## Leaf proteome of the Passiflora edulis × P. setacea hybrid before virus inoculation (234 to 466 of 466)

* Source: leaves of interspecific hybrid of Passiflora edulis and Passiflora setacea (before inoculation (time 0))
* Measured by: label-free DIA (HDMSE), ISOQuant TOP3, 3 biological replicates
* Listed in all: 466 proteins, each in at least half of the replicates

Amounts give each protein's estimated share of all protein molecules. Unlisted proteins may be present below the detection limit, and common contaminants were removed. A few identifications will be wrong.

{"gene": "POPTR_005G098100v3", "protein": "Tr-type G domain-containing protein", "abundance (%)": 0.091, "seen in": "3/3"}
{"gene": "POPTR_001G051700v3", "protein": "dihydroxy-acid dehydratase", "abundance (%)": 0.091, "seen in": "3/3"}
{"gene": "POPTR_017G072800v3", "protein": "Uncharacterized protein", "abundance (%)": 0.09, "seen in": "3/3"}
{"gene": "POPTR_004G117800v3", "protein": "UDP-arabinopyranose mutase", "abundance (%)": 0.088, "seen in": "3/3"}
{"gene": "POPTR_017G099100v3", "protein": "UDP-arabinopyranose mutase", "abundance (%)": 0.088, "seen in": "3/3"}
{"gene": "POPTR_003G129500v3", "protein": "Uncharacterized protein", "abundance (%)": 0.088, "seen in": "3/3"}
{"gene": "POPTR_016G091600v3", "protein": "Cell division cycle protein 48 homolog", "abundance (%)": 0.087, "seen in": "3/3"}
{"gene": "POPTR_001G061400v3", "protein": "Pyruvate dehydrogenase E1 component subunit beta", "abundance (%)": 0.086, "seen in": "3/3"}
{"gene": "POPTR_013G002200v3", "protein": "Uncharacterized protein", "abundance (%)": 0.086, "seen in": "2/3"}
{"gene": "POPTR_012G095300v3", "protein": "adenylate kinase", "abundance (%)": 0.086, "seen in": "3/3"}
{"gene": "POPTR_004G190900v3", "protein": "Uncharacterized protein", "abundance (%)": 0.084, "seen in": "3/3"}
{"gene": "POPTR_002G082300v3", "protein": "Delta-aminolevulinic acid dehydratase", "abundance (%)": 0.084, "seen in": "3/3"}
{"gene": "TUB16", "protein": "Beta-tubulin", "abundance (%)": 0.083, "seen in": "3/3"}
{"gene": "POPTR_013G018000v3", "protein": "Uncharacterized protein", "abundance (%)": 0.083, "seen in": "3/3"}
{"gene": "POPTR_002G082100v3", "protein": "Uncharacterized protein", "abundance (%)": 0.082, "seen in": "3/3"}
{"gene": "POPTR_008G100800v3", "protein": "Dihydrolipoyl dehydrogenase", "abundance (%)": 0.082, "seen in": "3/3"}
{"gene": "POPTR_004G054200v3", "protein": "Malate dehydrogenase", "abundance (%)": 0.081, "seen in": "3/3"}
{"gene": "POPTR_002G124200v3", "protein": "Uncharacterized protein", "abundance (%)": 0.081, "seen in": "3/3"}
{"gene": "POPTR_008G031700v3", "protein": "Uncharacterized protein", "abundance (%)": 0.081, "seen in": "3/3"}
{"gene": "POPTR_004G168000v3", "protein": "Uncharacterized protein", "abundance (%)": 0.08, "seen in": "3/3"}
{"gene": "POPTR_001G286900v3", "protein": "Uncharacterized protein", "abundance (%)": 0.08, "seen in": "3/3"}
{"gene": "POPTR_006G034300v3", "protein": "PsbP C-terminal domain-containing protein", "abundance (%)": 0.079, "seen in": "3/3"}
{"gene": "POPTR_004G195800v3", "protein": "Geranylgeranyl diphosphate reductase, chloroplastic", "abundance (%)": 0.078, "seen in": "3/3"}
{"gene": "POPTR_008G192500v3", "protein": "Pyruvate dehydrogenase E1 component subunit alpha", "abundance (%)": 0.078, "seen in": "3/3"}
{"gene": "POPTR_015G147300v3", "protein": "Uncharacterized protein", "abundance (%)": 0.078, "seen in": "3/3"}
{"gene": "POPTR_009G133800v3", "protein": "Proteasome subunit alpha type", "abundance (%)": 0.078, "seen in": "3/3"}
{"gene": "POPTR_001G320500v3", "protein": "Uncharacterized protein", "abundance (%)": 0.078, "seen in": "3/3"}
{"gene": "POPTR_014G032900v3", "protein": "MPN domain-containing protein", "abundance (%)": 0.077, "seen in": "3/3"}
{"gene": "POPTR_004G003200v3", "protein": "Plastid lipid-associated protein/fibrillin conserved domain-containing protein", "abundance (%)": 0.075, "seen in": "3/3"}
{"gene": "POPTR_001G285500v3", "protein": "Heat shock 70 kDa protein, mitochondrial", "abundance (%)": 0.074, "seen in": "3/3"}
{"gene": "POPTR_001G042600v3", "protein": "Uncharacterized protein", "abundance (%)": 0.073, "seen in": "3/3"}
{"gene": "POPTR_002G033900v3", "protein": "Proteasome subunit alpha type", "abundance (%)": 0.073, "seen in": "3/3"}
{"gene": "POPTR_001G304000v3", "protein": "Polyadenylate-binding protein", "abundance (%)": 0.073, "seen in": "3/3"}
{"gene": "POPTR_003G055800v3", "protein": "Uncharacterized protein", "abundance (%)": 0.072, "seen in": "3/3"}
{"gene": "POPTR_005G241100v3", "protein": "Uncharacterized protein", "abundance (%)": 0.072, "seen in": "3/3"}
{"gene": "POPTR_008G113700v3", "protein": "6-phosphogluconate dehydrogenase, decarboxylating", "abundance (%)": 0.071, "seen in": "3/3"}
{"gene": "POPTR_004G173700v3", "protein": "Uncharacterized protein", "abundance (%)": 0.071, "seen in": "3/3"}
{"gene": "POPTR_012G101100v3", "protein": "UDP-arabinopyranose mutase", "abundance (%)": 0.071, "seen in": "3/3"}
{"gene": "POPTR_008G055500v3", "protein": "Uncharacterized protein", "abundance (%)": 0.071, "seen in": "3/3"}
{"gene": "POPTR_008G100000v3", "protein": "Uncharacterized protein", "abundance (%)": 0.07, "seen in": "3/3"}
{"gene": "POPTR_003G184000v3", "protein": "Heat shock 70 kDa protein", "abundance (%)": 0.07, "seen in": "3/3"}
{"gene": "POPTR_014G022800v3", "protein": "D-3-phosphoglycerate dehydrogenase", "abundance (%)": 0.068, "seen in": "3/3"}
{"gene": "POPTR_001G004500v3", "protein": "Mitochondrial substrate carrier family protein", "abundance (%)": 0.067, "seen in": "3/3"}
{"gene": "POPTR_007G143800v3", "protein": "Enoyl reductase (ER) domain-containing protein", "abundance (%)": 0.067, "seen in": "3/3"}
{"gene": "POPTR_009G150600v3", "protein": "UDP-glucuronate decarboxylase", "abundance (%)": 0.066, "seen in": "3/3"}
{"gene": "POPTR_008G167400v3", "protein": "NADP-dependent oxidoreductase domain-containing protein", "abundance (%)": 0.066, "seen in": "3/3"}
{"gene": "POPTR_015G064200v3", "protein": "Aldehyde dehydrogenase domain-containing protein", "abundance (%)": 0.066, "seen in": "3/3"}
{"gene": "POPTR_008G135700v3", "protein": "Uncharacterized protein", "abundance (%)": 0.066, "seen in": "3/3"}
{"gene": "POPTR_012G123500v3", "protein": "Proteasome endopeptidase complex", "abundance (%)": 0.066, "seen in": "3/3"}
{"gene": "POPTR_008G013700v3", "protein": "Glycoside hydrolase family 3 N-terminal domain-containing protein", "abundance (%)": 0.065, "seen in": "3/3"}
{"gene": "POPTR_008G105300v3", "protein": "Uncharacterized protein", "abundance (%)": 0.065, "seen in": "3/3"}
{"gene": "POPTR_003G173900v3", "protein": "Uncharacterized protein", "abundance (%)": 0.064, "seen in": "3/3"}
{"gene": "POPTR_008G063800v3", "protein": "Sedoheptulose-1,7-bisphosphatase, chloroplastic", "abundance (%)": 0.064, "seen in": "3/3"}
{"gene": "POPTR_009G013400v3", "protein": "Uncharacterized protein", "abundance (%)": 0.063, "seen in": "3/3"}
{"gene": "POPTR_002G066200v3", "protein": "Uncharacterized protein", "abundance (%)": 0.062, "seen in": "3/3"}
{"gene": "POPTR_004G065200v3", "protein": "(S)-2-hydroxy-acid oxidase", "abundance (%)": 0.062, "seen in": "3/3"}
{"gene": "POPTR_007G009100v3", "protein": "Malate dehydrogenase", "abundance (%)": 0.062, "seen in": "3/3"}
{"gene": "POPTR_009G146000v3", "protein": "NADP-dependent oxidoreductase domain-containing protein", "abundance (%)": 0.061, "seen in": "3/3"}
{"gene": "POPTR_T081100v3", "protein": "Uncharacterized protein", "abundance (%)": 0.061, "seen in": "3/3"}
{"gene": "POPTR_015G112900v3", "protein": "Uncharacterized protein", "abundance (%)": 0.06, "seen in": "3/3"}
{"gene": "POPTR_008G020200v3", "protein": "argininosuccinate synthase", "abundance (%)": 0.06, "seen in": "3/3"}
{"gene": "POPTR_008G107600v3", "protein": "dihydrolipoyl dehydrogenase", "abundance (%)": 0.06, "seen in": "3/3"}
{"gene": "POPTR_006G181500v3", "protein": "Ribosomal protein L5 C-terminal domain-containing protein", "abundance (%)": 0.059, "seen in": "3/3"}
{"gene": "POPTR_012G078700v3", "protein": "aldehyde dehydrogenase (NAD(+))", "abundance (%)": 0.059, "seen in": "3/3"}
{"gene": "POPTR_015G062100v3", "protein": "Ribulose-phosphate 3-epimerase", "abundance (%)": 0.059, "seen in": "3/3"}
{"gene": "POPTR_016G101100v3", "protein": "Uncharacterized protein", "abundance (%)": 0.059, "seen in": "3/3"}
{"gene": "POPTR_013G043000v3", "protein": "Uncharacterized protein", "abundance (%)": 0.058, "seen in": "3/3"}
{"gene": "POPTR_014G049400v3", "protein": "Uncharacterized protein", "abundance (%)": 0.058, "seen in": "3/3"}
{"gene": "POPTR_009G125100v3", "protein": "Uncharacterized protein", "abundance (%)": 0.058, "seen in": "2/3"}
{"gene": "POPTR_009G153900v3", "protein": "Uncharacterized protein", "abundance (%)": 0.057, "seen in": "3/3"}
{"gene": "METK5", "protein": "S-adenosylmethionine synthase 5", "abundance (%)": 0.057, "seen in": "3/3"}
{"gene": "POPTR_001G015400v3", "protein": "Lipoxygenase", "abundance (%)": 0.057, "seen in": "3/3"}
{"gene": "POPTR_011G150700v3", "protein": "Uncharacterized protein", "abundance (%)": 0.057, "seen in": "3/3"}
{"gene": "POPTR_001G450800v3", "protein": "Uncharacterized protein", "abundance (%)": 0.057, "seen in": "3/3"}
{"gene": "POPTR_011G113500v3", "protein": "Uncharacterized protein", "abundance (%)": 0.056, "seen in": "3/3"}
{"gene": "POPTR_013G102800v3", "protein": "NADH:flavin oxidoreductase/NADH oxidase N-terminal domain-containing protein", "abundance (%)": 0.055, "seen in": "3/3"}
{"gene": "POPTR_017G146600v3", "protein": "Histidine kinase/HSP90-like ATPase domain-containing protein", "abundance (%)": 0.055, "seen in": "3/3"}
{"gene": "POPTR_012G017600v3", "protein": "Uncharacterized protein", "abundance (%)": 0.055, "seen in": "3/3"}
{"gene": "POPTR_010G253500v3", "protein": "V-type proton ATPase catalytic subunit A", "abundance (%)": 0.054, "seen in": "3/3"}
{"gene": "POPTR_018G106800v3", "protein": "Uncharacterized protein", "abundance (%)": 0.053, "seen in": "3/3"}
{"gene": "POPTR_014G155200v3", "protein": "Uncharacterized protein", "abundance (%)": 0.053, "seen in": "3/3"}
{"gene": "POPTR_006G038400v3", "protein": "Uncharacterized protein", "abundance (%)": 0.052, "seen in": "3/3"}
{"gene": "POPTR_003G072800v3", "protein": "Pectinesterase", "abundance (%)": 0.052, "seen in": "3/3"}
{"gene": "POPTR_015G065900v3", "protein": "Uncharacterized protein", "abundance (%)": 0.051, "seen in": "3/3"}
{"gene": "A9PGE4", "protein": "3-hydroxyacyl-[acyl-carrier-protein] dehydratase", "abundance (%)": 0.05, "seen in": "3/3"}
{"gene": "POPTR_015G098600v3", "protein": "Uncharacterized protein", "abundance (%)": 0.049, "seen in": "3/3"}
{"gene": "POPTR_014G154500v3", "protein": "Uncharacterized protein", "abundance (%)": 0.049, "seen in": "3/3"}
{"gene": "POPTR_003G112900v3", "protein": "Uncharacterized protein", "abundance (%)": 0.048, "seen in": "3/3"}
{"gene": "POPTR_001G321600v3", "protein": "Uncharacterized protein", "abundance (%)": 0.048, "seen in": "3/3"}
{"gene": "POPTR_004G013200v3", "protein": "Uncharacterized protein", "abundance (%)": 0.048, "seen in": "3/3"}
{"gene": "POPTR_001G251700v3", "protein": "Peptidyl-prolyl cis-trans isomerase", "abundance (%)": 0.047, "seen in": "3/3"}
{"gene": "POPTR_001G197900v3", "protein": "RNA helicase", "abundance (%)": 0.047, "seen in": "3/3"}
{"gene": "POPTR_013G085700v3", "protein": "4-hydroxy-4-methyl-2-oxoglutarate aldolase", "abundance (%)": 0.047, "seen in": "3/3"}
{"gene": "POPTR_010G038400v3", "protein": "Uncharacterized protein", "abundance (%)": 0.046, "seen in": "3/3"}
{"gene": "POPTR_003G040800v3", "protein": "Uncharacterized protein", "abundance (%)": 0.046, "seen in": "3/3"}
{"gene": "POPTR_006G083100v3", "protein": "Uncharacterized protein", "abundance (%)": 0.046, "seen in": "3/3"}
{"gene": "POPTR_009G079700v3", "protein": "Heat shock 70 kDa protein, mitochondrial", "abundance (%)": 0.045, "seen in": "3/3"}
{"gene": "POPTR_005G015100v3", "protein": "Uncharacterized protein", "abundance (%)": 0.045, "seen in": "3/3"}
{"gene": "POPTR_006G032000v3", "protein": "Uncharacterized protein", "abundance (%)": 0.045, "seen in": "3/3"}
{"gene": "POPTR_017G029000v3", "protein": "Uncharacterized protein", "abundance (%)": 0.043, "seen in": "3/3"}
{"gene": "POPTR_008G102800v3", "protein": "Uncharacterized protein", "abundance (%)": 0.043, "seen in": "3/3"}
{"gene": "POPTR_010G117900v3", "protein": "Fructose-bisphosphate aldolase", "abundance (%)": 0.042, "seen in": "3/3"}
{"gene": "POPTR_015G092800v3", "protein": "adenylate kinase", "abundance (%)": 0.042, "seen in": "3/3"}
{"gene": "POPTR_002G034100v3", "protein": "Uncharacterized protein", "abundance (%)": 0.042, "seen in": "3/3"}
{"gene": "POPTR_002G069000v3", "protein": "Fructose-1,6-bisphosphatase, cytosolic", "abundance (%)": 0.042, "seen in": "3/3"}
{"gene": "POPTR_011G112700v3", "protein": "Uncharacterized protein", "abundance (%)": 0.042, "seen in": "3/3"}
{"gene": "POPTR_002G215900v3", "protein": "Elongation factor Tu", "abundance (%)": 0.042, "seen in": "3/3"}
{"gene": "POPTR_001G249200v3", "protein": "ThiC-associated domain-containing protein", "abundance (%)": 0.041, "seen in": "3/3"}
{"gene": "POPTR_011G152200v3", "protein": "Starch synthase, chloroplastic/amyloplastic", "abundance (%)": 0.041, "seen in": "3/3"}
{"gene": "POPTR_014G079900v3", "protein": "Uncharacterized protein", "abundance (%)": 0.041, "seen in": "3/3"}
{"gene": "POPTR_004G175800v3", "protein": "Uncharacterized protein", "abundance (%)": 0.041, "seen in": "3/3"}
{"gene": "A9PEI3", "protein": "acetyl-CoA C-acyltransferase", "abundance (%)": 0.041, "seen in": "3/3"}
{"gene": "POPTR_002G214100v3", "protein": "Uncharacterized protein", "abundance (%)": 0.041, "seen in": "3/3"}
{"gene": "POPTR_001G456800v3", "protein": "Thioredoxin reductase", "abundance (%)": 0.041, "seen in": "3/3"}
{"gene": "POPTR_004G142300v3", "protein": "Peptidase M16C associated domain-containing protein", "abundance (%)": 0.041, "seen in": "3/3"}
{"gene": "POPTR_014G138100v3", "protein": "Elongation factor Tu", "abundance (%)": 0.04, "seen in": "3/3"}
{"gene": "POPTR_006G253100v3", "protein": "RNA helicase", "abundance (%)": 0.04, "seen in": "3/3"}
{"gene": "POPTR_004G053400v3", "protein": "Mg-protoporphyrin IX chelatase", "abundance (%)": 0.04, "seen in": "3/3"}
{"gene": "POPTR_001G383500v3", "protein": "Uncharacterized protein", "abundance (%)": 0.038, "seen in": "3/3"}
{"gene": "POPTR_004G210000v3", "protein": "Uncharacterized protein", "abundance (%)": 0.038, "seen in": "3/3"}
{"gene": "POPTR_013G055600v3", "protein": "Uncharacterized protein", "abundance (%)": 0.038, "seen in": "3/3"}
{"gene": "POPTR_003G181200v3", "protein": "40S ribosomal protein S12", "abundance (%)": 0.038, "seen in": "3/3"}
{"gene": "POPTR_008G038100v3", "protein": "Uncharacterized protein", "abundance (%)": 0.038, "seen in": "3/3"}
{"gene": "POPTR_012G096400v3", "protein": "Translation elongation factor EF1B beta/delta subunit guanine nucleotide exchange domain-containing protein", "abundance (%)": 0.038, "seen in": "3/3"}
{"gene": "POPTR_008G097400v3", "protein": "Pterin-binding domain-containing protein", "abundance (%)": 0.038, "seen in": "3/3"}
{"gene": "POPTR_010G255200v3", "protein": "Alpha-galactosidase", "abundance (%)": 0.038, "seen in": "3/3"}
{"gene": "POPTR_004G089300v3", "protein": "Uncharacterized protein", "abundance (%)": 0.037, "seen in": "3/3"}
{"gene": "POPTR_005G108100v3", "protein": "Aconitate hydratase", "abundance (%)": 0.037, "seen in": "3/3"}
{"gene": "POPTR_018G061300v3", "protein": "RNA helicase", "abundance (%)": 0.037, "seen in": "3/3"}
{"gene": "POPTR_008G144100v3", "protein": "AAA+ ATPase domain-containing protein", "abundance (%)": 0.037, "seen in": "3/3"}
{"gene": "POPTR_001G307200v3", "protein": "Uncharacterized protein", "abundance (%)": 0.036, "seen in": "3/3"}
{"gene": "POPTR_002G012000v3", "protein": "Uncharacterized protein", "abundance (%)": 0.036, "seen in": "3/3"}
{"gene": "A9PFR8", "protein": "Glycoside hydrolase", "abundance (%)": 0.035, "seen in": "3/3"}
{"gene": "POPTR_015G111000v3", "protein": "Glutamate dehydrogenase", "abundance (%)": 0.035, "seen in": "3/3"}
{"gene": "POPTR_005G239200v3", "protein": "Chlorophyll a-b binding protein, chloroplastic", "abundance (%)": 0.035, "seen in": "3/3"}
{"gene": "POPTR_012G095200v3", "protein": "Aspartyl aminopeptidase", "abundance (%)": 0.035, "seen in": "3/3"}
{"gene": "POPTR_006G260200v3", "protein": "Aspartate aminotransferase", "abundance (%)": 0.035, "seen in": "3/3"}
{"gene": "POPTR_017G081000v3", "protein": "Tubulin alpha chain", "abundance (%)": 0.035, "seen in": "3/3"}
{"gene": "POPTR_015G070600v3", "protein": "Uncharacterized protein", "abundance (%)": 0.034, "seen in": "3/3"}
{"gene": "A9PHJ4", "protein": "14-3-3 domain-containing protein", "abundance (%)": 0.034, "seen in": "3/3"}
{"gene": "POPTR_007G142400v3", "protein": "Enoyl reductase (ER) domain-containing protein", "abundance (%)": 0.034, "seen in": "3/3"}
{"gene": "POPTR_005G083100v3", "protein": "Uncharacterized protein", "abundance (%)": 0.033, "seen in": "3/3"}
{"gene": "POPTR_001G162900v3", "protein": "Proteasome subunit alpha type", "abundance (%)": 0.033, "seen in": "3/3"}
{"gene": "POPTR_003G004700v3", "protein": "Uncharacterized protein", "abundance (%)": 0.033, "seen in": "3/3"}
{"gene": "POPTR_001G010800v3", "protein": "Formate--tetrahydrofolate ligase", "abundance (%)": 0.033, "seen in": "3/3"}
{"gene": "POPTR_010G205800v3", "protein": "Uncharacterized protein", "abundance (%)": 0.032, "seen in": "3/3"}
{"gene": "POPTR_011G007600v3", "protein": "Uncharacterized protein", "abundance (%)": 0.032, "seen in": "3/3"}
{"gene": "POPTR_015G060300v3", "protein": "UDP-arabinopyranose mutase", "abundance (%)": 0.032, "seen in": "3/3"}
{"gene": "POPTR_001G102400v3", "protein": "Uncharacterized protein", "abundance (%)": 0.032, "seen in": "3/3"}
{"gene": "POPTR_006G078200v3", "protein": "Uncharacterized protein", "abundance (%)": 0.032, "seen in": "3/3"}
{"gene": "POPTR_015G092700v3", "protein": "Uncharacterized protein", "abundance (%)": 0.031, "seen in": "3/3"}
{"gene": "POPTR_004G195300v3", "protein": "T-complex protein 1 subunit eta", "abundance (%)": 0.031, "seen in": "3/3"}
{"gene": "POPTR_009G152800v3", "protein": "Uncharacterized protein", "abundance (%)": 0.031, "seen in": "3/3"}
{"gene": "POPTR_003G190800v3", "protein": "Uncharacterized protein", "abundance (%)": 0.03, "seen in": "3/3"}
{"gene": "POPTR_006G216600v3", "protein": "Uncharacterized protein", "abundance (%)": 0.03, "seen in": "3/3"}
{"gene": "POPTR_004G074900v3", "protein": "Isocitrate dehydrogenase", "abundance (%)": 0.03, "seen in": "3/3"}
{"gene": "POPTR_012G106500v3", "protein": "Alpha-mannosidase", "abundance (%)": 0.03, "seen in": "3/3"}
{"gene": "POPTR_006G184500v3", "protein": "Cytosol aminopeptidase domain-containing protein", "abundance (%)": 0.03, "seen in": "3/3"}
{"gene": "POPTR_009G115000v3", "protein": "Uncharacterized protein", "abundance (%)": 0.029, "seen in": "3/3"}
{"gene": "POPTR_010G100500v3", "protein": "Glutamate decarboxylase", "abundance (%)": 0.028, "seen in": "3/3"}
{"gene": "POPTR_006G236500v3", "protein": "Malic enzyme", "abundance (%)": 0.027, "seen in": "3/3"}
{"gene": "POPTR_012G034000v3", "protein": "Pyruvate kinase", "abundance (%)": 0.027, "seen in": "3/3"}
{"gene": "POPTR_003G113500v3", "protein": "Elongation factor G, mitochondrial", "abundance (%)": 0.027, "seen in": "3/3"}
{"gene": "POPTR_001G095800v3", "protein": "6-phosphogluconate dehydrogenase, decarboxylating", "abundance (%)": 0.026, "seen in": "3/3"}
{"gene": "POPTR_006G136700v3", "protein": "Sucrose synthase", "abundance (%)": 0.026, "seen in": "3/3"}
{"gene": "POPTR_005G140800v3", "protein": "Uncharacterized protein", "abundance (%)": 0.026, "seen in": "3/3"}
{"gene": "POPTR_010G162800v3", "protein": "Eukaryotic translation initiation factor 5A", "abundance (%)": 0.025, "seen in": "3/3"}
{"gene": "POPTR_014G177500v3", "protein": "Carboxypeptidase", "abundance (%)": 0.024, "seen in": "2/3"}
{"gene": "POPTR_007G060900v3", "protein": "Aconitate hydratase", "abundance (%)": 0.023, "seen in": "3/3"}
{"gene": "POPTR_016G025500v3", "protein": "Uncharacterized protein", "abundance (%)": 0.023, "seen in": "3/3"}
{"gene": "POPTR_001G253300v3", "protein": "Uncharacterized protein", "abundance (%)": 0.023, "seen in": "3/3"}
{"gene": "POPTR_002G031400v3", "protein": "Uncharacterized protein", "abundance (%)": 0.022, "seen in": "3/3"}
{"gene": "POPTR_002G234000v3", "protein": "NADP-dependent oxidoreductase domain-containing protein", "abundance (%)": 0.022, "seen in": "3/3"}
{"gene": "POPTR_005G157700v3", "protein": "Uncharacterized protein", "abundance (%)": 0.022, "seen in": "3/3"}
{"gene": "POPTR_012G134900v3", "protein": "Uncharacterized protein", "abundance (%)": 0.022, "seen in": "3/3"}
{"gene": "POPTR_004G204300v3", "protein": "Isopropylmalate dehydrogenase-like domain-containing protein", "abundance (%)": 0.022, "seen in": "2/3"}
{"gene": "POPTR_008G169100v3", "protein": "Uncharacterized protein", "abundance (%)": 0.021, "seen in": "3/3"}
{"gene": "POPTR_002G099800v3", "protein": "Uncharacterized protein", "abundance (%)": 0.021, "seen in": "3/3"}
{"gene": "POPTR_001G004600v3", "protein": "Tubulin alpha chain", "abundance (%)": 0.021, "seen in": "3/3"}
{"gene": "POPTR_016G028000v3", "protein": "Uncharacterized protein", "abundance (%)": 0.02, "seen in": "3/3"}
{"gene": "POPTR_006G000300v3", "protein": "Ras-related protein Rab11C", "abundance (%)": 0.02, "seen in": "3/3"}
{"gene": "POPTR_018G109700v3", "protein": "Uncharacterized protein", "abundance (%)": 0.02, "seen in": "3/3"}
{"gene": "POPTR_008G187400v3", "protein": "Aminotransferase class I/classII large domain-containing protein", "abundance (%)": 0.019, "seen in": "3/3"}
{"gene": "POPTR_001G356900v3", "protein": "Uncharacterized protein", "abundance (%)": 0.019, "seen in": "3/3"}
{"gene": "POPTR_009G143000v3", "protein": "NmrA-like domain-containing protein", "abundance (%)": 0.018, "seen in": "3/3"}
{"gene": "POPTR_004G075200v3", "protein": "Glutamate decarboxylase", "abundance (%)": 0.018, "seen in": "3/3"}
{"gene": "POPTR_004G189900v3", "protein": "UDP-glucuronate decarboxylase", "abundance (%)": 0.018, "seen in": "3/3"}
{"gene": "CCOAOMT2", "protein": "Caffeoyl-CoA O-methyltransferase 2", "abundance (%)": 0.018, "seen in": "3/3"}
{"gene": "POPTR_012G036200v3", "protein": "Succinate--CoA ligase", "abundance (%)": 0.018, "seen in": "3/3"}
{"gene": "POPTR_007G129700v3", "protein": "fructokinase", "abundance (%)": 0.018, "seen in": "3/3"}
{"gene": "POPTR_008G002500v3", "protein": "Pyruvate kinase", "abundance (%)": 0.017, "seen in": "2/3"}
{"gene": "POPTR_001G468100v3", "protein": "Fructose-bisphosphate aldolase", "abundance (%)": 0.016, "seen in": "3/3"}
{"gene": "POPTR_012G070600v3", "protein": "DUF1118 domain-containing protein", "abundance (%)": 0.016, "seen in": "2/3"}
{"gene": "POPTR_008G149100v3", "protein": "Uncharacterized protein", "abundance (%)": 0.016, "seen in": "3/3"}
{"gene": "POPTR_003G161900v3", "protein": "Uncharacterized protein", "abundance (%)": 0.016, "seen in": "3/3"}
{"gene": "POPTR_018G053700v3", "protein": "Uncharacterized protein", "abundance (%)": 0.016, "seen in": "3/3"}
{"gene": "POPTR_T134200v3", "protein": "Uncharacterized protein", "abundance (%)": 0.016, "seen in": "3/3"}
{"gene": "POPTR_T059200v3", "protein": "Glutamate decarboxylase", "abundance (%)": 0.015, "seen in": "3/3"}
{"gene": "POPTR_001G351400v3", "protein": "peptidylprolyl isomerase", "abundance (%)": 0.014, "seen in": "3/3"}
{"gene": "POPTR_010G145800v3", "protein": "Uncharacterized protein", "abundance (%)": 0.014, "seen in": "3/3"}
{"gene": "POPTR_003G120300v3", "protein": "3-hydroxy-3-methylglutaryl coenzyme A synthase", "abundance (%)": 0.014, "seen in": "3/3"}
{"gene": "POPTR_002G186300v3", "protein": "Protoporphyrinogen oxidase", "abundance (%)": 0.014, "seen in": "2/3"}
{"gene": "POPTR_001G210000v3", "protein": "Chlorophyll a-b binding protein, chloroplastic", "abundance (%)": 0.013, "seen in": "3/3"}
{"gene": "POPTR_009G103700v3", "protein": "Uncharacterized protein", "abundance (%)": 0.013, "seen in": "3/3"}
{"gene": "POPTR_008G132500v3", "protein": "phosphoglucomutase (alpha-D-glucose-1,6-bisphosphate-dependent)", "abundance (%)": 0.012, "seen in": "3/3"}
{"gene": "POPTR_019G024600v3", "protein": "GDSL-motif lipase/hydrolase family protein", "abundance (%)": 0.012, "seen in": "3/3"}
{"gene": "POPTR_001G371900v3", "protein": "Ferredoxin--NADP reductase, chloroplastic", "abundance (%)": 0.012, "seen in": "2/3"}
{"gene": "POPTR_008G161600v3", "protein": "Uncharacterized protein", "abundance (%)": 0.012, "seen in": "3/3"}
{"gene": "POPTR_002G220200v3", "protein": "AAA+ ATPase domain-containing protein", "abundance (%)": 0.011, "seen in": "3/3"}
{"gene": "POPTR_005G164500", "protein": "14-3-3 domain-containing protein", "abundance (%)": 0.011, "seen in": "3/3"}
{"gene": "POPTR_010G254900v3", "protein": "Pyruvate kinase", "abundance (%)": 0.01, "seen in": "2/3"}
{"gene": "POPTR_012G080900v3", "protein": "Uncharacterized protein", "abundance (%)": 0.01, "seen in": "3/3"}
{"gene": "POPTR_017G108200v3", "protein": "Uncharacterized protein", "abundance (%)": 0.0099, "seen in": "3/3"}
{"gene": "POPTR_002G234300v3", "protein": "Uncharacterized protein", "abundance (%)": 0.0096, "seen in": "2/3"}
{"gene": "POPTR_012G047600v3", "protein": "Tubulin beta chain", "abundance (%)": 0.0096, "seen in": "3/3"}
{"gene": "POPTR_003G004000v3", "protein": "Uncharacterized protein", "abundance (%)": 0.0094, "seen in": "3/3"}
{"gene": "POPTR_009G124100v3", "protein": "Fructose-bisphosphate aldolase", "abundance (%)": 0.0091, "seen in": "3/3"}
{"gene": "POPTR_002G047100v3", "protein": "Uncharacterized protein", "abundance (%)": 0.0086, "seen in": "3/3"}
{"gene": "POPTR_016G004200v3", "protein": "Phosphoglycolate phosphatase", "abundance (%)": 0.0079, "seen in": "3/3"}
{"gene": "POPTR_010G218600v3", "protein": "Elongation factor 1-alpha", "abundance (%)": 0.0067, "seen in": "3/3"}
{"gene": "POPTR_007G011200v3", "protein": "Uncharacterized protein", "abundance (%)": 0.0061, "seen in": "2/3"}
{"gene": "POPTR_0217s00210g", "protein": "Linamarase family protein", "abundance (%)": 0.006, "seen in": "2/3"}
{"gene": "POPTR_001G376500v3", "protein": "Malate dehydrogenase", "abundance (%)": 0.0054, "seen in": "3/3"}
{"gene": "A9PHI5", "protein": "33 kDa subunit of oxygen evolving system of photosystem II", "abundance (%)": 0.0042, "seen in": "3/3"}
{"gene": "POPTR_016G025000v3", "protein": "Uncharacterized protein", "abundance (%)": 0.0041, "seen in": "2/3"}
{"gene": "POPTR_010G180400v3", "protein": "Uncharacterized protein", "abundance (%)": 0.0041, "seen in": "3/3"}
{"gene": "POPTR_011G098600v3", "protein": "Uncharacterized protein", "abundance (%)": 0.0039, "seen in": "2/3"}
{"gene": "A9PC18", "protein": "glutamine synthetase", "abundance (%)": 0.0039, "seen in": "3/3"}
{"gene": "A9P9L3", "protein": "fructose-bisphosphate aldolase", "abundance (%)": 0.0036, "seen in": "3/3"}
{"gene": "POPTR_004G075300v3", "protein": "Glutamate decarboxylase", "abundance (%)": 0.003, "seen in": "3/3"}
{"gene": "POPTR_006G031000v3", "protein": "26S proteasome regulatory subunit 6B homolog", "abundance (%)": 0.0028, "seen in": "3/3"}
{"gene": "POPTR_018G042100v3", "protein": "Uncharacterized protein", "abundance (%)": 0.0027, "seen in": "3/3"}
{"gene": "POPTR_018G046600v3", "protein": "Malic enzyme", "abundance (%)": 0.00045, "seen in": "3/3"}